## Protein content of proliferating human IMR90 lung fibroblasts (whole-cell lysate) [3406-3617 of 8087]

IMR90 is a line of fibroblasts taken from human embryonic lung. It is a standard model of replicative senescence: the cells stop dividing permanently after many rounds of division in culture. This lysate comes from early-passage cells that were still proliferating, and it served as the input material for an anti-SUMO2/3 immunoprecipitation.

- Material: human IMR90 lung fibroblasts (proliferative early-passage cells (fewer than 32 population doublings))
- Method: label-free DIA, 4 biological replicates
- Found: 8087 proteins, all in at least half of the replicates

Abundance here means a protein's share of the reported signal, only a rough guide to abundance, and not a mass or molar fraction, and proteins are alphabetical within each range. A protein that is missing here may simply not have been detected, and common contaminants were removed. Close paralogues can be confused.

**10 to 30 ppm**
- AARS2, Alanine--tRNA ligase, mitochondrial
- ACAA1, 3-ketoacyl-CoA thiolase, peroxisomal
- ACADSB, Short/branched chain specific acyl-CoA dehydrogenase, mitochondrial
- ADGB, Androglobin
- ADNP, Activity-dependent neuroprotector homeobox protein
- AGL, Glycogen debranching enzyme
- AGO2, Protein argonaute-2
- AGPS, Alkyldihydroxyacetonephosphate synthase, peroxisomal
- AKAP8, A-kinase anchor protein 8
- ALDH16A1, Aldehyde dehydrogenase family 16 member A1
- ALG11, GDP-Man:Man(3)GlcNAc(2)-PP-Dol alpha-1,2-mannosyltransferase
- ANAPC1, Anaphase-promoting complex subunit 1
- APLP2, Amyloid beta precursor like protein 2
- AQR, RNA helicase aquarius
- ARAP1, Arf-GAP with Rho-GAP domain, ANK repeat and PH domain-containing protein 1
- ARFGEF1, Brefeldin A-inhibited guanine nucleotide-exchange protein 1
- ARHGAP35, Rho GTPase-activating protein 35
- ARMC8, Armadillo repeat-containing protein 8
- ASCC2, Activating signal cointegrator 1 complex subunit 2
- ATG7, Ubiquitin-like modifier-activating enzyme ATG7
- ATOX1, Copper transport protein ATOX1
- ATP6V1F, V-type proton ATPase subunit F
- BCAS2, Pre-mRNA-splicing factor SPF27
- BDH2, Dehydrogenase/reductase SDR family member 6
- BMPR2, Bone morphogenetic protein receptor type-2
- BMS1, Ribosome biogenesis protein BMS1 homolog
- BPGM, Bisphosphoglycerate mutase
- C11orf54, Ester hydrolase C11orf54
- C1orf198, Uncharacterized protein C1orf198
- CANT1, Soluble calcium-activated nucleotidase 1
- CD2BP2, CD2 antigen cytoplasmic tail-binding protein 2
- CDK17, Cyclin-dependent kinase 17
- CDK9, Cyclin-dependent kinase 9
- CDKN2A, Cyclin-dependent kinase inhibitor 2A
- CEBPZ, CCAAT/enhancer-binding protein zeta
- CGGBP1, CGG triplet repeat-binding protein 1
- CHMP4A, Charged multivesicular body protein 4a
- CLN5, Bis(monoacylglycero)phosphate synthase CLN5
- COX20, Cytochrome c oxidase assembly protein COX20, mitochondrial
- CRAT, Carnitine O-acetyltransferase
- CSTF1, Cleavage stimulation factor subunit 1
- CWC22, Pre-mRNA-splicing factor CWC22 homolog
- DAPK3, Death-associated protein kinase 3
- DDX20, Probable ATP-dependent RNA helicase DDX20
- DDX24, ATP-dependent RNA helicase DDX24
- DDX41, Probable ATP-dependent RNA helicase DDX41
- DDX56, Probable ATP-dependent RNA helicase DDX56
- DICER1, Endoribonuclease Dicer
- DPP4, Dipeptidyl peptidase 4
- DPP7, Dipeptidyl peptidase 2
- EHHADH, Peroxisomal bifunctional enzyme
- ENO3, Beta-enolase
- EVA1A, Protein eva-1 homolog A
- EXOSC2, Exosome complex component RRP4
- FAM114A2, Protein FAM114A2
- FAT1, Protocadherin Fat 1
- FCGRT, IgG receptor FcRn large subunit p51
- FKBP15, FK506-binding protein 15
- FKRP, Ribitol 5-phosphate transferase FKRP
- FXN, Frataxin, mitochondrial
- GALM, Galactose mutarotase
- GCC2, GRIP and coiled-coil domain-containing protein 2
- GGCX, Vitamin K-dependent gamma-carboxylase
- GINM1, Glycoprotein integral membrane protein 1
- GOLM2, Protein GOLM2
- GPN1, GPN-loop GTPase 1
- GPR176, G-protein coupled receptor 176
- GREM1, Gremlin-1
- GSK3A, Glycogen synthase kinase-3 alpha
- GTF2A2, Transcription initiation factor IIA subunit 2
- GTF2F1, General transcription factor IIF subunit 1
- HABP4, Intracellular hyaluronan-binding protein 4
- HAUS2, HAUS augmin-like complex subunit 2
- HDHD2, Haloacid dehalogenase-like hydrolase domain-containing protein 2
- HEATR3, HEAT repeat-containing protein 3
- HEATR5B, HEAT repeat-containing protein 5B
- HIKESHI, Protein Hikeshi
- HLA-B, HLA class I histocompatibility antigen, B alpha chain
- HLTF, Helicase-like transcription factor
- HMBS, Porphobilinogen deaminase
- HMGN1, Non-histone chromosomal protein HMG-14
- HPF1, Histone PARylation factor 1
- HYPK, Huntingtin-interacting protein K
- IMP4, U3 small nucleolar ribonucleoprotein protein IMP4
- ITGB5, Integrin beta-5
- JUP, Junction plakoglobin
- KCT2, Keratinocyte-associated transmembrane protein 2
- KIF4A, Chromosome-associated kinesin KIF4A
- KIRREL1, Kin of IRRE-like protein 1
- LAMTOR2, Ragulator complex protein LAMTOR2
- LARP6, La-related protein 6
- LEMD3, Inner nuclear membrane protein Man1
- LGALS3BP, Galectin-3-binding protein
- LIN7C, Protein lin-7 homolog C
- LSM12, Protein LSM12
- LTV1, Protein LTV1 homolog
- MAIP1, m-AAA protease-interacting protein 1, mitochondrial
- MARCHF5, E3 ubiquitin-protein ligase MARCHF5
- MB21D2, Nucleotidyltransferase MB21D2
- MED16, Mediator of RNA polymerase II transcription subunit 16
- MED18, Mediator of RNA polymerase II transcription subunit 18
- MFSD1, Lysosomal dipeptide transporter MFSD1
- MIDEAS, Mitotic deacetylase associated SANT domain protein
- MINPP1, Multiple inositol polyphosphate phosphatase 1
- MOB4, MOB-like protein phocein
- MORF4L1, Mortality factor 4-like protein 1
- MRPL22, Large ribosomal subunit protein uL22m
- MRPL51, Large ribosomal subunit protein mL51
- MRPL58, Large ribosomal subunit protein mL62
- MRPS30, Large ribosomal subunit protein mL65
- MRPS7, Small ribosomal subunit protein uS7m
- MSRB3, Methionine-R-sulfoxide reductase B3
- MTMR9, Myotubularin-related protein 9
- MTR, Methionine synthase
- MYCBP2, E3 ubiquitin-protein ligase MYCBP2
- NCBP3, Nuclear cap-binding protein subunit 3
- NDC80, Kinetochore protein NDC80 homolog
- NDUFA2, NADH dehydrogenase [ubiquinone] 1 alpha subcomplex subunit 2
- NELFA, Negative elongation factor A
- NFIC, Nuclear factor 1 C-type
- NFKB1, Nuclear factor NF-kappa-B p105 subunit
- NFU1, NFU1 iron-sulfur cluster scaffold homolog, mitochondrial
- NFYC, Nuclear transcription factor Y subunit gamma
- NIP7, 60S ribosome subunit biogenesis protein NIP7 homolog
- NKTR, NK-tumor recognition protein
- NOC4L, Nucleolar complex protein 4 homolog
- NPTX1, Neuronal pentraxin-1
- NSA2, Ribosome biogenesis protein NSA2 homolog
- NUDT4, Diphosphoinositol polyphosphate phosphohydrolase 2
- NUDT9, ADP-ribose pyrophosphatase, mitochondrial
- NUFIP2, FMR1-interacting protein NUFIP2
- OGFOD3, 2-oxoglutarate and iron-dependent oxygenase domain-containing protein 3
- OSMR, Oncostatin-M-specific receptor subunit beta
- PAM, Peptidyl-glycine alpha-amidating monooxygenase
- PCDHGB5, Protocadherin gamma-B5
- PFKFB3, 6-phosphofructo-2-kinase/fructose-2,6-bisphosphatase 3
- PHF19, PHD finger protein 19
- PHF6, PHD finger protein 6
- PIP5K1A, Phosphatidylinositol 4-phosphate 5-kinase type-1 alpha
- PIP5K1C, Phosphatidylinositol 4-phosphate 5-kinase type-1 gamma
- PIR, Pirin
- PLAU, Urokinase-type plasminogen activator
- PNPO, Pyridoxine-5'-phosphate oxidase
- POLR2A, DNA-directed RNA polymerase II subunit RPB1
- POLRMT, DNA-directed RNA polymerase, mitochondrial
- PPARD, Peroxisome proliferator-activated receptor delta
- PPIL3, Peptidyl-prolyl cis-trans isomerase-like 3
- PPP1R9B, Neurabin-2
- PPP3CB, Serine/threonine-protein phosphatase 2B catalytic subunit beta isoform
- PPP4R3A, Serine/threonine-protein phosphatase 4 regulatory subunit 3A
- PREB, Guanine nucleotide-exchange factor SEC12
- PRIM2, DNA primase large subunit
- PRNP, Major prion protein
- PRRC2A, Protein PRRC2A
- PSEN1, Presenilin-1
- PSMB8, Proteasome subunit beta type-8
- PSME4, Proteasome activator complex subunit 4
- PTPN12, Tyrosine-protein phosphatase non-receptor type 12
- PTPN14, Tyrosine-protein phosphatase non-receptor type 14
- PUS7, Pseudouridylate synthase 7 homolog
- PYCARD, Apoptosis-associated speck-like protein containing a CARD
- QRICH1, Transcriptional regulator QRICH1
- RAB11FIP5, Rab11 family-interacting protein 5
- RCL1, RNA 3'-terminal phosphate cyclase-like protein
- RETSAT, All-trans-retinol 13,14-reductase
- RLIG1, RNA ligase 1
- RNF25, E3 ubiquitin-protein ligase RNF25
- ROCK1, Rho-associated protein kinase 1
- RPAP3, RNA polymerase II-associated protein 3
- SAMHD1, Deoxynucleoside triphosphate triphosphohydrolase SAMHD1
- SCAMP4, Secretory carrier-associated membrane protein 4
- SCRN3, Secernin-3
- SDHC, Succinate dehydrogenase cytochrome b560 subunit, mitochondrial
- SECISBP2L, Selenocysteine insertion sequence-binding protein 2-like
- SLC25A10, Solute carrier family 25 member 10
- SLTM, SAFB-like transcription modulator
- SMG1, Serine/threonine-protein kinase SMG1
- SORBS3, Vinexin
- SPG11, Spatacsin
- SPIN1, Spindlin-1
- STAMBPL1, AMSH-like protease
- STRIP1, Striatin-interacting protein 1
- SV2A, Synaptic vesicle glycoprotein 2A
- SYNJ2BP, Synaptojanin-2-binding protein
- TARS2, Threonine--tRNA ligase, mitochondrial
- TEFM, Transcription elongation factor, mitochondrial
- TERF2IP, Telomeric repeat-binding factor 2-interacting protein 1
- TFB1M, Dimethyladenosine transferase 1, mitochondrial
- TIMM23, Mitochondrial import inner membrane translocase subunit Tim23
- TMEM126A, Transmembrane protein 126A
- TMEM245, Transmembrane protein 245
- TMF1, TATA element modulatory factor
- TOR1A, Torsin-1A
- TOR1AIP2, Torsin-1A-interacting protein 2
- TTC5, Tetratricopeptide repeat protein 5
- TUBGCP6, Gamma-tubulin complex component 6
- TYW3, tRNA wybutosine-synthesizing protein 3 homolog
- UBE2E1, Ubiquitin-conjugating enzyme E2 E1
- UBR5, E3 ubiquitin-protein ligase UBR5
- USP25, Ubiquitin carboxyl-terminal hydrolase 25
- UTP25, U3 small nucleolar RNA-associated protein 25 homolog
- VCPIP1, Deubiquitinating protein VCPIP1
- VPS26C, Vacuolar protein sorting-associated protein 26C
- VPS37A, Vacuolar protein sorting-associated protein 37A
- VTI1B, Vesicle transport through interaction with t-SNAREs homolog 1B
- WASHC3, WASH complex subunit 3
- WDFY2, WD repeat and FYVE domain-containing protein 2
- WNT5A, Protein Wnt-5a
- ZC3H18, Zinc finger CCCH domain-containing protein 18
- ZC3H7A, Zinc finger CCCH domain-containing protein 7A
- ZC3HC1, Zinc finger C3HC-type protein 1
- ZNF326, DBIRD complex subunit ZNF326